**Lipophilic metabolites in sheep rumen fluid (positive-mode, late-eluting)**

This covers the more hydrophobic compounds measured in filtered rumen fluid from healthy adult sheep of mixed sex and breed kept on a hay diet. Samples were collected at necropsy and cleared of particles before analysis, so much of the lipid-rich plant and microbial material may have been removed.

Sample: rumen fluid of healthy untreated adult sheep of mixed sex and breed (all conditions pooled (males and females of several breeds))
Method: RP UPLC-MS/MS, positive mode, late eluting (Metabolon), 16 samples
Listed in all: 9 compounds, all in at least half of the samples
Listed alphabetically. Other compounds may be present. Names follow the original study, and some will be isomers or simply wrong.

alpha-Tocopherol
Carotene diol
Cer 18:0;O2/16:0
Cholest-4-en-3-one
Cortisol
gamma-Tocopherol or beta-Tocopherol; found in 13 of 16
Pheophorbide A
Pheophytin a
Phytosphingosine

Pheophytin a and pheophorbide A are breakdown products of chlorophyll, and the tocopherols and carotene diol are plant-derived, reflecting the grass and alfalfa hay diet.